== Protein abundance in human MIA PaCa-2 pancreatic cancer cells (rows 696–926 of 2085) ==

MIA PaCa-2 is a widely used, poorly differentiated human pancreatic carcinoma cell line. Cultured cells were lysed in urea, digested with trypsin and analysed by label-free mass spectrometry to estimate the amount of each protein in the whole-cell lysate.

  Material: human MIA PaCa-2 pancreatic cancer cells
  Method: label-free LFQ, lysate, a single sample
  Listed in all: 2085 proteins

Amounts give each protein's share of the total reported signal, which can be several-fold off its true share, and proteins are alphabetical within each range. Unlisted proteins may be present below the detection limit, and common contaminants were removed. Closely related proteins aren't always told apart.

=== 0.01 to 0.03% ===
  ACAA2
  ACTR1A
  ADK
  AIFM1
  AK3
  AKR1C3
  ALDH18A1
  ALDH9A1
  ANP32E
  ANPEP
  AP2A1
  APEH
  API5
  ARF5
  ARHGAP1
  ATAD3A/ATAD3C
  ATP2A2/ATP2A1/ATP2A3
  ATP5F1C
  ATP5F1D
  ATP5PB
  ATP5PD
  ATP6V1A
  ATP6V1B2/ATP6V1B1
  B2M
  BLVRA
  BSG
  BZW2
  CAPZA2
  CAST
  CBX5
  CCAR2
  CCDC6
  CHORDC1
  CMPK1
  CNDP2
  CNN2
  COPE
  COPZ1
  COX5B
  CPSF6
  CSDE1
  CSNK2A1/CSNK2A3
  CTBP1
  CTSB
  CTSZ
  CYRIB/CYRIA
  DBN1
  DBNL
  DCTN2
  DDT/DDTL
  DDX18
  DDX39A
  DDX46
  DECR1
  DKK1/DKK2
  DNAAF5
  DNAJA1
  DNAJA2
  DNAJC8
  DNAJC9
  DNM1L
  DSG2
  DUT
  EBNA1BP2
  EHD4
  EIF1
  EIF1AX/EIF1AY
  EIF3G
  EIF3H
  EIF4G2
  EIF5
  EIF5B
  ELOB
  ELOC
  ERP44
  ETF1
  EWSR1
  FAM136A
  FAU
  FGFBP1
  FKBP3
  FLII
  FSCN1
  FUBP3
  G6PD
  GGCT
  GLOD4
  GLRX3
  GLRX5
  GRHPR
  GSN/DNAI7
  GTF2I
  H2AZ2/H2AZ1
  HADH
  HAPLN1/HAPLN3
  HARS1
  HEBP1
  HLA-A/HLA-F
  HMGB2
  HNRNPH2
  HNRNPUL1
  HSD17B4
  IDH1
  INF2
  ITGA2
  JPT2
  KLC1
  KPNA4
  LCN2
  LCP1
  LGALS3
  LONP1
  LRRC47
  LRRC59
  LRRFIP1
  MACF1
  MACROD1
  MAGOHB
  MANF
  MAP2K1
  MAPK1
  MARCKS
  MCM5
  MRPL12
  MSH2
  MT-CO2
  MT1E/MT1M/MT1L/…
  MYBBP1A
  NANS
  NARS1
  NAT10
  NDUFA5
  NDUFS1
  NOLC1
  NOP58
  NUDT5
  NUP93
  OGDH/OGDHL
  PABPC4/PABPC4L
  PAFAH1B1
  PARP1
  PCMT1
  PDCD5
  PDCD6
  PDHA1/PDHA2
  PDXK
  PEPD
  PFDN5
  PFN2
  PGAM5
  PGLS
  PGM2
  PMPCA
  PODXL
  PPM1F
  PPP1R12A/PPP1R12B
  PRKAR2A
  PSIP1
  PSMB3
  PSMD12
  PSMD5
  PSMD7
  PSMD8
  PSME1
  PSME2
  PSME3
  PXN
  QDPR
  RAB10
  RAB14
  RAB1B/RAB1C
  RAB5C
  RAD50
  RBM39/RBM23
  RBM8A
  RDX
  RECQL
  RNPEP
  RPA1
  RPS15
  RPS29
  RTN4
  RTRAF
  S100A4
  SAE1
  SAR1A
  SERPINB6
  SF3A3
  SKP1
  SLC1A5
  SLIRP
  SMC1A
  SMC2
  SNRPA1
  SNRPG/SNRPGP15
  SRP14
  SRP72
  SRP9
  SRRM2
  SRRT
  STK24
  SUMO1/SUMO1P1
  TCOF1
  TFG
  THBS1
  TJP1
  TMOD3/TMOD2
  TOMM34
  TOMM70
  TPP2
  TRIM25
  TUBA1A/TUBA3D/TUBA3C/…
  TUBA4A
  TUBB4A
  UBA2
  UBA6
  UBAP2L
  UBE2I
  UBQLN1
  UBR4
  UBXN1
  UPF1
  UQCRFS1/UQCRFS1P1
  USO1/DENND4C
  VASP
  VAT1
  VBP1
  VPS26A
  VPS29
  XRN2
  ZYX